Title: Inorganic phosphate transporter (NCU08743), Neurospora crassa

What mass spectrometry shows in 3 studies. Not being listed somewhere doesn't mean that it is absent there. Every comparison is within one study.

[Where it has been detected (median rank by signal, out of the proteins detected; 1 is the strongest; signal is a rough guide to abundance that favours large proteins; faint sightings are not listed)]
- cultured cells: rank 820 of 3200 (2 studies, 580 to 1100)
- mycelium: rank 1300 of 3600 (1 study)
- conidia: rank 1500 of 3600 (1 study)